AGK (Acylglycerol kinase, mitochondrial), Macaca mulatta

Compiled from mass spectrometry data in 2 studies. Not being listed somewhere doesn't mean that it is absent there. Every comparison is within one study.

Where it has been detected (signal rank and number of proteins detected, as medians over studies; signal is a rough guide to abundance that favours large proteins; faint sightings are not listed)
• hippocampus; no. 780 of 5800 (1 study)
• hypothalamus; no. 1200 of 6100 (1 study)
• primary visual cortex; no. 560 of 1200 (1 study)
• dorsolateral prefrontal cortex; no. 550 of 1100 (1 study)
• entorhinal cortex; no. 710 of 1300 (1 study)
• aortic arch; no. 1600 of 4800 (1 study)
• lung; no. 1900 of 6200 (1 study)
• carotid artery; no. 1700 of 4500 (1 study)
• frontal pole; no. 3700 of 6000 (1 study)